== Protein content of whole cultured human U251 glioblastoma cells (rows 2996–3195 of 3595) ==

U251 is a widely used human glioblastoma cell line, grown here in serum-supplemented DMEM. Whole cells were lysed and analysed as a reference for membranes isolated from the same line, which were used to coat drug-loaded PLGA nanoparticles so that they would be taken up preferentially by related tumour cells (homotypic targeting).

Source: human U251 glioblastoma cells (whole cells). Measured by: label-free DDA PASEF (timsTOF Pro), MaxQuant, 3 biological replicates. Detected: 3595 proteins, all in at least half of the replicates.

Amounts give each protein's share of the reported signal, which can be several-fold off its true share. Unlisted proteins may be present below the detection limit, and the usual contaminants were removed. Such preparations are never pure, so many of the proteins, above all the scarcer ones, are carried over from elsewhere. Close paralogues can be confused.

2996. AGO2 – Protein argonaute-2 [Q9UKV8]	10 ppm, usual location: cytoplasm and p-body
2997. HIP1 – Huntingtin-interacting protein 1 [O00291]	10 ppm, usual location: cytoplasm and nucleus
2998. SENP3 – Sentrin-specific protease 3 [Q9H4L4]	10 ppm, usual location: nucleus and nucleolus
2999. PWP2 – Periodic tryptophan protein 2 homolog [Q15269]	10 ppm, usual location: nucleus and nucleolus
3000. PIN4 – Peptidyl-prolyl cis-trans isomerase NIMA-interacting 4 [Q9Y237]	10 ppm, usual location: nucleus and nucleolus
3001. CUL2 – Cullin-2 [Q13617]	9.9 ppm, usual location: nucleus
3002. STAU2 – Double-stranded RNA-binding protein Staufen homolog 2 [Q9NUL3]	9.9 ppm, usual location: cytoplasm and nucleus
3003. SPAG5 – Sperm-associated antigen 5 [Q96R06]	9.9 ppm, usual location: cytoplasm and cytoskeleton
3004. NCBP2 – Nuclear cap-binding protein subunit 2 [P52298]	9.9 ppm, usual location: nucleus and cytoplasm
3005. LEMD2 – LEM domain-containing protein 2 [Q8NC56]	9.8 ppm, usual location: nucleus and cytoplasm
3006. SNX8 – Sorting nexin-8 [Q9Y5X2]	9.8 ppm, usual location: early endosome membrane
3007. STAMBP – STAM-binding protein [O95630]	9.8 ppm, usual location: nucleus and membrane
3008. HAGH – Hydroxyacylglutathione hydrolase, mitochondrial [Q16775]	9.8 ppm, usual location: mitochondrion and cytoplasm
3009. DHRS4/DHRS4L1 – Dehydrogenase/reductase SDR family member 4 [Q9BTZ2]	9.8 ppm, usual location: peroxisome and nucleus
3010. EIF4E2 – Eukaryotic translation initiation factor 4E type 2 [O60573]	9.8 ppm, usual location: cytoplasm and p-body
3011. WWTR1 – WW domain-containing transcription regulator protein 1 [Q9GZV5]	9.8 ppm, usual location: nucleus and cytoplasm
3012. ABLIM1 – Actin-binding LIM protein 1 [O14639]	9.8 ppm, usual location: cytoplasm and cytoskeleton
3013. FMNL2 – Formin-like protein 2 [Q96PY5]	9.8 ppm, usual location: cytoplasm
3014. S100A9 – Protein S100-A9 [P06702]	9.7 ppm, usual location: secreted and cytoplasm
3015. CAMK2G – Calcium/calmodulin-dependent protein kinase type II subunit gamma [Q13555]	9.7 ppm, usual location: sarcoplasmic reticulum membrane
3016. TARS2 – Threonine--tRNA ligase, mitochondrial [Q9BW92]	9.7 ppm, usual location: mitochondrion
3017. ULBP2/RAET1L/RAET1G – UL16-binding protein 2 [Q9BZM5]	9.6 ppm, usual location: cell membrane and endoplasmic reticulum
3018. EXOC6 – Exocyst complex component 6 [Q8TAG9]	9.6 ppm, usual location: cytoplasm and perinuclear region
3019. FNTA – Protein farnesyltransferase/geranylgeranyltransferase type-1 subunit alpha [P49354]	9.6 ppm
3020. AMPD2 – AMP deaminase 2 [Q01433]	9.6 ppm
3021. HSDL1 – Inactive hydroxysteroid dehydrogenase-like protein 1 [Q3SXM5]	9.6 ppm, usual location: mitochondrion
3022. CSNK1A1/CSNK1A1L – Casein kinase I isoform alpha [P48729]	9.6 ppm, usual location: cytoplasm and cytoskeleton
3023. DENND10/DENND10P1 – DENN domain-containing protein 10 [Q8TCE6]	9.5 ppm, usual location: late endosome
3024. PPIL1 – Peptidyl-prolyl cis-trans isomerase-like 1 [Q9Y3C6]	9.5 ppm, usual location: nucleus
3025. THUMPD1 – THUMP domain-containing protein 1 [Q9NXG2]	9.5 ppm
3026. OS9 – Protein OS-9 [Q13438]	9.5 ppm, usual location: endoplasmic reticulum
3027. HDDC2 – 5'-deoxynucleotidase HDDC2 [Q7Z4H3]	9.5 ppm
3028. CHPF2 – Chondroitin sulfate glucuronyltransferase [Q9P2E5]	9.5 ppm, usual location: Golgi
3029. PPP1R10 – Serine/threonine-protein phosphatase 1 regulatory subunit 10 [Q96QC0]	9.4 ppm, usual location: nucleus and chromosome
3030. STX10 – Syntaxin-10 [O60499]	9.4 ppm, usual location: Golgi
3031. PRKD1 – Serine/threonine-protein kinase D1 [Q15139]	9.4 ppm, usual location: cytoplasm and cell membrane
3032. NUP58 – Nucleoporin p58/p45 [Q9BVL2]	9.4 ppm, usual location: nucleus and nuclear pore complex
3033. ATG16L1 – Autophagy-related protein 16-1 [Q676U5]	9.4 ppm, usual location: cytoplasm and preautophagosomal structure membrane
3034. CENPF – Centromere protein F [P49454]	9.3 ppm, usual location: cytoplasm and perinuclear region
3035. PRKAG2 – 5'-AMP-activated protein kinase subunit gamma-2 [Q9UGJ0]	9.3 ppm
3036. SFT2D3 – Vesicle transport protein SFT2C [Q587I9]	9.3 ppm, usual location: membrane
3037. ABCD1 – ATP-binding cassette sub-family D member 1 [P33897]	9.3 ppm, usual location: peroxisome and mitochondrion
3038. RPS6KB1/RPS6KB2 – Ribosomal protein S6 kinase beta-1 [P23443]	9.3 ppm, usual location: synapse and synaptosome
3039. ARHGEF6 – Rho guanine nucleotide exchange factor 6 [Q15052]	9.2 ppm, usual location: cell projection and lamellipodium
3040. SOX2 – Transcription factor SOX-2 [P48431]	9.2 ppm, usual location: nucleus and cytoplasm
3041. MED4 – Mediator of RNA polymerase II transcription subunit 4 [Q9NPJ6]	9.2 ppm, usual location: nucleus
3042. VPS33B – Vacuolar protein sorting-associated protein 33B [Q9H267]	9.2 ppm, usual location: late endosome membrane and lysosome
3043. SLC25A25 – Mitochondrial adenyl nucleotide antiporter SLC25A25 [Q6KCM7]	9.2 ppm, usual location: mitochondrion
3044. PDF – Peptide deformylase, mitochondrial [Q9HBH1]	9.2 ppm, usual location: mitochondrion
3045. MRPS31 – Small ribosomal subunit protein mS31 [Q92665]	9.2 ppm, usual location: mitochondrion
3046. STK3 – Serine/threonine-protein kinase 3 [Q13188]	9.1 ppm, usual location: cytoplasm and nucleus
3047. SDC2 – Syndecan-2 [P34741]	9.1 ppm, usual location: membrane
3048. RBM38/RBM24 – RNA-binding protein 38 [Q9H0Z9]	9.1 ppm, usual location: cytoplasm and cytosol
3049. LTV1 – Protein LTV1 homolog [Q96GA3]	9.1 ppm, usual location: cytoplasm
3050. KLC4 – Kinesin light chain 4 [Q9NSK0]	9.1 ppm, usual location: cytoplasm and cytoskeleton
3051. NUP35 – Nucleoporin NUP35 [Q8NFH5]	9.1 ppm, usual location: nucleus and nuclear pore complex
3052. DPYSL4 – Dihydropyrimidinase-related protein 4 [O14531]	9.1 ppm, usual location: cytoplasm
3053. BZW1 – eIF5-mimic protein 2 [Q7L1Q6]	9.1 ppm
3054. AQR – RNA helicase aquarius [O60306]	9.1 ppm, usual location: nucleus and nucleoplasm
3055. ARHGEF7 – Rho guanine nucleotide exchange factor 7 [Q14155]	9.1 ppm, usual location: cell junction and focal adhesion
3056. SARM1 – NAD(+) hydrolase SARM1 [Q6SZW1]	9 ppm, usual location: cytoplasm and cell projection
3057. UHRF1 – E3 ubiquitin-protein ligase UHRF1 [Q96T88]	9 ppm, usual location: nucleus
3058. PPOX – Protoporphyrinogen oxidase [P50336]	9 ppm, usual location: mitochondrion
3059. RRP1 – Ribosomal RNA processing protein 1 homolog A [P56182]	9 ppm, usual location: nucleus and nucleolus
3060. PNKP – Bifunctional polynucleotide phosphatase/kinase [Q96T60]	9 ppm, usual location: nucleus and chromosome
3061. MRPL30 – Large ribosomal subunit protein uL30m [Q8TCC3]	9 ppm, usual location: mitochondrion
3062. YIPF6 – Protein YIPF6 [Q96EC8]	9 ppm, usual location: Golgi
3063. C11orf54 – Ester hydrolase C11orf54 [Q9H0W9]	9 ppm, usual location: nucleus and cytoplasm
3064. NOSIP – Nitric oxide synthase-interacting protein [Q9Y314]	9 ppm, usual location: cytoplasm and nucleus
3065. SCUBE3 – Signal peptide, CUB and EGF-like domain-containing protein 3 [Q8IX30]	9 ppm, usual location: secreted and cell surface
3066. ARMC10 – Armadillo repeat-containing protein 10 [Q8N2F6]	8.9 ppm, usual location: endoplasmic reticulum and mitochondrion
3067. KCT2 – Keratinocyte-associated transmembrane protein 2 [Q8NC54]	8.9 ppm, usual location: membrane
3068. DNAJC19 – Mitochondrial import inner membrane translocase subunit TIM14 [Q96DA6]	8.9 ppm, usual location: mitochondrion
3069. SLC49A4 – Solute carrier family 49 member 4 [Q96SL1]	8.9 ppm, usual location: lysosome
3070. HERC1 – Probable E3 ubiquitin-protein ligase HERC1 [Q15751]	8.9 ppm, usual location: membrane and cytoplasm
3071. ZFAND6 – AN1-type zinc finger protein 6 [Q6FIF0]	8.9 ppm, usual location: cytoplasm
3072. NELFB – Negative elongation factor B [Q8WX92]	8.8 ppm, usual location: nucleus
3073. ZNRD2 – Protein ZNRD2 [O60232]	8.8 ppm, usual location: cytoplasm
3074. RAB24 – Ras-related protein Rab-24 [Q969Q5]	8.8 ppm, usual location: cytoplasm and cytosol
3075. GTF3C1 – General transcription factor 3C polypeptide 1 [Q12789]	8.8 ppm, usual location: nucleus
3076. AAR2 – Protein AAR2 homolog [Q9Y312]	8.8 ppm
3077. PHLDA1 – Pleckstrin homology-like domain family A member 1 [Q8WV24]	8.7 ppm, usual location: cytoplasm and cytoplasmic vesicle
3078. PDGFRA – Platelet-derived growth factor receptor alpha [P16234]	8.7 ppm, usual location: cell membrane and cell projection
3079. SPNS1 – Protein spinster homolog 1 [Q9H2V7]	8.7 ppm, usual location: lysosome and mitochondrion
3080. PDK3 – [Pyruvate dehydrogenase (acetyl-transferring)] kinase isozyme 3, mitochondrial [Q15120]	8.7 ppm, usual location: mitochondrion
3081. VPS33A – Vacuolar protein sorting-associated protein 33A [Q96AX1]	8.7 ppm, usual location: cytoplasmic vesicle and late endosome membrane
3082. WDFY1 – WD repeat and FYVE domain-containing protein 1 [Q8IWB7]	8.7 ppm, usual location: early endosome
3083. FRYL – Protein furry homolog-like [O94915]	8.7 ppm
3084. QSOX1 – Sulfhydryl oxidase 1 [O00391]	8.7 ppm, usual location: Golgi and secreted
3085. ABR – Active breakpoint cluster region-related protein [Q12979]	8.7 ppm, usual location: cell projection and dendritic spine
3086. NOC2L – Nucleolar complex protein 2 homolog [Q9Y3T9]	8.7 ppm, usual location: nucleus and nucleoplasm
3087. FBXO22 – F-box only protein 22 [Q8NEZ5]	8.6 ppm, usual location: cytoplasm and nucleus
3088. C9orf78 – Splicing factor C9orf78 [Q9NZ63]	8.6 ppm, usual location: nucleus and chromosome
3089. SUMF1 – Formylglycine-generating enzyme [Q8NBK3]	8.6 ppm, usual location: endoplasmic reticulum
3090. GSK3A – Glycogen synthase kinase-3 alpha [P49840]	8.6 ppm
3091. CEP131 – Centrosomal protein of 131 kDa [Q9UPN4]	8.6 ppm, usual location: cytoplasm and cytoskeleton
3092. MRPS12 – Small ribosomal subunit protein uS12m [O15235]	8.6 ppm, usual location: mitochondrion
3093. AARSD1 – Alanyl-tRNA editing protein Aarsd1 [Q9BTE6]	8.6 ppm, usual location: cytoplasm
3094. ELOVL1 – Very long chain fatty acid elongase 1 [Q9BW60]	8.5 ppm, usual location: endoplasmic reticulum
3095. SELENOF – Selenoprotein F [O60613]	8.5 ppm, usual location: endoplasmic reticulum
3096. HADH – Hydroxyacyl-coenzyme A dehydrogenase, mitochondrial [Q16836]	8.5 ppm, usual location: mitochondrion
3097. RABGEF1 – Rab5 GDP/GTP exchange factor [Q9UJ41]	8.5 ppm, usual location: cytoplasm and early endosome
3098. TSPO – Translocator protein [P30536]	8.4 ppm, usual location: mitochondrion
3099. AZGP1 – Zinc-alpha-2-glycoprotein [P25311]	8.4 ppm, usual location: secreted
3100. CCM2 – Cerebral cavernous malformations 2 protein [Q9BSQ5]	8.4 ppm, usual location: cytoplasm
3101. DDX3Y – ATP-dependent RNA helicase DDX3Y [O15523]	8.4 ppm, usual location: cytoplasm and nucleus
3102. SIL1 – Nucleotide exchange factor SIL1 [Q9H173]	8.4 ppm, usual location: endoplasmic reticulum
3103. WASH6P/WASH3P/WASH2P/… – WAS protein family homolog 6 [Q9NQA3]	8.3 ppm, usual location: early endosome membrane and recycling endosome membrane
3104. STX4 – Syntaxin-4 [Q12846]	8.3 ppm, usual location: cell membrane and cell projection
3105. NUB1 – NEDD8 ultimate buster 1 [Q9Y5A7]	8.3 ppm, usual location: nucleus
3106. GNE – Bifunctional UDP-N-acetylglucosamine 2-epimerase/N-acetylmannosamine kinase [Q9Y223]	8.3 ppm, usual location: cytoplasm and cytosol
3107. SLC27A1 – Long-chain fatty acid transport protein 1 [Q6PCB7]	8.3 ppm, usual location: cell membrane and endomembrane system
3108. BUD31 – Protein BUD31 homolog [P41223]	8.2 ppm, usual location: nucleus
3109. FAM111A – Serine protease FAM111A [Q96PZ2]	8.2 ppm, usual location: nucleus and chromosome
3110. JAG1 – Protein jagged-1 [P78504]	8.2 ppm, usual location: membrane and cell membrane
3111. EIF1AD – Probable RNA-binding protein EIF1AD [Q8N9N8]	8.2 ppm, usual location: nucleus
3112. RAPH1 – Ras-associated and pleckstrin homology domains-containing protein 1 [Q70E73]	8.2 ppm, usual location: cell membrane and cell projection
3113. RPF2 – Ribosome production factor 2 homolog [Q9H7B2]	8.1 ppm, usual location: nucleus and nucleolus
3114. MRPL1 – Large ribosomal subunit protein uL1m [Q9BYD6]	8.1 ppm, usual location: mitochondrion
3115. ERCC6L – DNA excision repair protein ERCC-6-like [Q2NKX8]	8.1 ppm, usual location: chromosome and centromere
3116. GAR1 – H/ACA ribonucleoprotein complex subunit 1 [Q9NY12]	8.1 ppm, usual location: nucleus and nucleolus
3117. PRKAB1/PRKAB2 – 5'-AMP-activated protein kinase subunit beta-1 [Q9Y478]	8.1 ppm
3118. COL6A2 – Collagen alpha-2(VI) chain [P12110]	8.1 ppm, usual location: secreted and extracellular space
3119. KRR1 – KRR1 small subunit processome component homolog [Q13601]	8.1 ppm, usual location: nucleus and nucleolus
3120. MOSPD2 – Motile sperm domain-containing protein 2 [Q8NHP6]	8 ppm, usual location: endoplasmic reticulum
3121. PAG1 – Phosphoprotein associated with glycosphingolipid-enriched microdomains 1 [Q9NWQ8]	8 ppm, usual location: cell membrane
3122. PACSIN3 – Protein kinase C and casein kinase substrate in neurons protein 3 [Q9UKS6]	8 ppm, usual location: cytoplasm and cell membrane
3123. PLCB1 – 1-phosphatidylinositol 4,5-bisphosphate phosphodiesterase beta-1 [Q9NQ66]	8 ppm, usual location: nucleus and cytoplasm
3124. GPKOW – G-patch domain and KOW motifs-containing protein [Q92917]	8 ppm, usual location: nucleus
3125. WLS – Protein wntless homolog [Q5T9L3]	8 ppm, usual location: Golgi and cytoplasmic vesicle membrane
3126. MRPS30 – Large ribosomal subunit protein mL65 [Q9NP92]	8 ppm, usual location: mitochondrion
3127. PRC1 – Protein regulator of cytokinesis 1 [O43663]	8 ppm, usual location: nucleus and cytoplasm
3128. MRPS33 – Small ribosomal subunit protein mS33 [Q9Y291]	7.9 ppm, usual location: mitochondrion
3129. PPWD1 – Peptidylprolyl isomerase domain and WD repeat-containing protein 1 [Q96BP3]	7.9 ppm, usual location: nucleus
3130. VAV2 – Guanine nucleotide exchange factor VAV2 [P52735]	7.9 ppm
3131. YARS2 – Tyrosine--tRNA ligase, mitochondrial [Q9Y2Z4]	7.9 ppm, usual location: mitochondrion
3132. HMBS – Porphobilinogen deaminase [P08397]	7.9 ppm, usual location: cytoplasm and cytosol
3133. PIGU – GPI-anchor transamidase component PIGU [Q9H490]	7.9 ppm, usual location: endoplasmic reticulum
3134. ABRAXAS2 – BRISC complex subunit Abraxas 2 [Q15018]	7.9 ppm, usual location: cytoplasm and nucleus
3135. GLA – Alpha-galactosidase A [P06280]	7.9 ppm, usual location: lysosome
3136. USP24 – Ubiquitin carboxyl-terminal hydrolase 24 [Q9UPU5]	7.9 ppm
3137. PAK1IP1 – p21-activated protein kinase-interacting protein 1 [Q9NWT1]	7.9 ppm, usual location: nucleus and nucleolus
3138. UBA5 – Ubiquitin-like modifier-activating enzyme 5 [Q9GZZ9]	7.8 ppm, usual location: cytoplasm and nucleus
3139. NOTCH3 – Neurogenic locus notch homolog protein 3 [Q9UM47]	7.8 ppm, usual location: cell membrane and nucleus
3140. BRI3 – Membrane protein BRI3 [O95415]	7.8 ppm, usual location: lysosome and cytoplasm
3141. PRUNE2 – Protein prune homolog 2 [Q8WUY3]	7.8 ppm, usual location: cytoplasm
3142. MAP1S – Microtubule-associated protein 1S [Q66K74]	7.8 ppm, usual location: nucleus and cytoplasm
3143. AKAP8L – A-kinase anchor protein 8-like [Q9ULX6]	7.8 ppm, usual location: nucleus and pml body
3144. FAP – Prolyl endopeptidase FAP [Q12884]	7.8 ppm, usual location: cell surface and cell membrane
3145. RTL8A/RTL8B/RTL8C – Retrotransposon Gag-like protein 8A [Q9BWD3]	7.8 ppm
3146. WDR41 – WD repeat-containing protein 41 [Q9HAD4]	7.8 ppm, usual location: cytoplasm
3147. HAX1 – HCLS1-associated protein X-1 [O00165]	7.8 ppm, usual location: mitochondrion and endoplasmic reticulum
3148. DDX50 – ATP-dependent RNA helicase DDX50 [Q9BQ39]	7.8 ppm, usual location: nucleus and nucleolus
3149. SMN1 – Survival motor neuron protein [Q16637]	7.8 ppm, usual location: nucleus and gem
3150. TIMMDC1 – Complex I assembly factor TIMMDC1, mitochondrial [Q9NPL8]	7.8 ppm, usual location: mitochondrion
3151. ARFIP2 – Arfaptin-2 [P53365]	7.8 ppm, usual location: Golgi
3152. IRAK1 – Interleukin-1 receptor-associated kinase 1 [P51617]	7.8 ppm, usual location: cytoplasm and nucleus
3153. COL2A1 – Collagen alpha-1(II) chain [P02458]	7.7 ppm, usual location: secreted and extracellular space
3154. NDUFB6 – NADH dehydrogenase [ubiquinone] 1 beta subcomplex subunit 6 [O95139]	7.7 ppm, usual location: mitochondrion
3155. ARMT1 – Damage-control phosphatase ARMT1 [Q9H993]	7.7 ppm
3156. FOXO3 – Forkhead box protein O3 [O43524]	7.7 ppm, usual location: cytoplasm and cytosol
3157. CDKN2AIPNL – CDKN2AIP N-terminal-like protein [Q96HQ2]	7.7 ppm
3158. USP19 – Ubiquitin carboxyl-terminal hydrolase 19 [O94966]	7.7 ppm, usual location: endoplasmic reticulum
3159. PAK4 – Serine/threonine-protein kinase PAK 4 [O96013]	7.7 ppm, usual location: cytoplasm
3160. MFN1 – Mitofusin-1 [Q8IWA4]	7.7 ppm, usual location: mitochondrion and cytoplasm
3161. ISY1 – Pre-mRNA-splicing factor ISY1 homolog [Q9ULR0]	7.7 ppm, usual location: nucleus
3162. VPS25 – Vacuolar protein-sorting-associated protein 25 [Q9BRG1]	7.7 ppm, usual location: cytoplasm and endosome membrane
3163. GOLGA1 – Golgin subfamily A member 1 [Q92805]	7.7 ppm, usual location: Golgi and cytoplasmic vesicle
3164. TMEM87A – Transmembrane protein 87A [Q8NBN3]	7.7 ppm, usual location: cell membrane and Golgi
3165. TMEM43 – Transmembrane protein 43 [Q9BTV4]	7.6 ppm, usual location: endoplasmic reticulum and nucleus
3166. MZT2A/MZT2B – Mitotic-spindle organizing protein 2A [Q6P582]	7.6 ppm, usual location: cytoplasm and cytoskeleton
3167. POLR1G – DNA-directed RNA polymerase I subunit RPA34 [O15446]	7.6 ppm, usual location: nucleus and nucleolus
3168. OXA1L – Mitochondrial inner membrane protein OXA1L [Q15070]	7.6 ppm, usual location: mitochondrion
3169. ACSS3 – Acyl-CoA synthetase short-chain family member 3, mitochondrial [Q9H6R3]	7.6 ppm, usual location: mitochondrion
3170. COBLL1 – Cordon-bleu protein-like 1 [Q53SF7]	7.6 ppm
3171. HACD2 – Very-long-chain (3R)-3-hydroxyacyl-CoA dehydratase 2 [Q6Y1H2]	7.5 ppm, usual location: endoplasmic reticulum
3172. MGAT1 – Alpha-1,3-mannosyl-glycoprotein 2-beta-N-acetylglucosaminyltransferase [P26572]	7.5 ppm, usual location: Golgi and cytoplasm
3173. HSPA13 – Heat shock 70 kDa protein 13 [P48723]	7.5 ppm, usual location: microsome and endoplasmic reticulum
3174. HABP4 – Intracellular hyaluronan-binding protein 4 [Q5JVS0]	7.5 ppm, usual location: nucleus and cytoplasm
3175. SYMPK – Symplekin [Q92797]	7.5 ppm, usual location: cytoplasm and cytoskeleton
3176. TACC3 – Transforming acidic coiled-coil-containing protein 3 [Q9Y6A5]	7.5 ppm, usual location: cytoplasm and cytoskeleton
3177. ANKHD1 – Ankyrin repeat and KH domain-containing protein 1 [Q8IWZ3]	7.4 ppm, usual location: cytoplasm
3178. CHD3 – Chromodomain-helicase-DNA-binding protein 3 [Q12873]	7.4 ppm, usual location: nucleus and pml body
3179. UBR1 – E3 ubiquitin-protein ligase UBR1 [Q8IWV7]	7.4 ppm, usual location: cytoplasm and cytosol
3180. MRPS11 – Small ribosomal subunit protein uS11m [P82912]	7.3 ppm, usual location: mitochondrion
3181. EGLN1 – Egl nine homolog 1 [Q9GZT9]	7.3 ppm, usual location: cytoplasm and nucleus
3182. UQCC2 – Ubiquinol-cytochrome c reductase complex assembly factor 2 [Q9BRT2]	7.3 ppm, usual location: mitochondrion
3183. WFS1 – Wolframin [O76024]	7.3 ppm, usual location: endoplasmic reticulum and cytoplasmic vesicle
3184. MOCS2 – Molybdopterin synthase catalytic subunit [O96007]	7.3 ppm, usual location: cytoplasm and cytosol
3185. ANO10 – Anoctamin-10 [Q9NW15]	7.2 ppm, usual location: cell membrane
3186. MAPRE2 – Microtubule-associated protein RP/EB family member 2 [Q15555]	7.2 ppm, usual location: cytoplasm and cytoskeleton
3187. SRSF4 – Serine/arginine-rich splicing factor 4 [Q08170]	7.2 ppm, usual location: nucleus
3188. TMEM63A – Mechanosensitive cation channel TMEM63A [O94886]	7.2 ppm, usual location: lysosome and early endosome membrane
3189. UBAP2 – Ubiquitin-associated protein 2 [Q5T6F2]	7.2 ppm, usual location: nucleus and chromosome
3190. RNF114 – E3 ubiquitin-protein ligase RNF114 [Q9Y508]	7.2 ppm, usual location: cytoplasm and nucleus
3191. VPS41 – Vacuolar protein sorting-associated protein 41 homolog [P49754]	7.2 ppm, usual location: endosome membrane and late endosome membrane
3192. SP100 – Nuclear autoantigen Sp-100 [P23497]	7.2 ppm, usual location: nucleus and pml body
3193. GALNT7 – N-acetylgalactosaminyltransferase 7 [Q86SF2]	7.2 ppm, usual location: Golgi
3194. TIMM29 – Mitochondrial import inner membrane translocase subunit Tim29 [Q9BSF4]	7.2 ppm, usual location: mitochondrion
3195. STAT2 – Signal transducer and activator of transcription 2 [P52630]	7.2 ppm, usual location: cytoplasm and nucleus